**Leucine carboxyl methyltransferase 1 (lcmt1) in Danio rerio [Q66L53]**

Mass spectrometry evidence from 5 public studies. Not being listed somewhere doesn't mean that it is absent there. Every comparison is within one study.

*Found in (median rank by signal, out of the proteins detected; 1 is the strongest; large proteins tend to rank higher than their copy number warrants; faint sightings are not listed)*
* ventricle; no. 2400 of 5000 (1 study)
* atrium; no. 2600 of 5300 (1 study)
* liver; no. 3100 of 5200 (1 study)
* sperm; no. 3100 of 4700 (1 study)
* larva; no. 3900 of 6000 (1 study)
* PAC2 cells; no. 4200 of 6400 (1 study)